## Intermembrane phospholipid transport system permease protein MlaE (BP3758) in Bordetella pertussis

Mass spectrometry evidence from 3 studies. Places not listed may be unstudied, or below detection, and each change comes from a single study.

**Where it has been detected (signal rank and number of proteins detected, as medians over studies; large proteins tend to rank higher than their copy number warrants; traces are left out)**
- cultured cells | #680 of 1500 (3 studies, 540 to 1000)

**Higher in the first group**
- iron-depleted vs iron-replete medium, hfq mutant — Bordetella pertussis Tohama I cultured in Steiner-Scholte medium — 1.6-fold (n=4)

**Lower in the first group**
- 50 mM MgSO4 modulating conditions vs non-modulating conditions, in wild type — Bordetella pertussis Tohama I cells grown in Stainer-Scholte medium — 1.6-fold (n=5)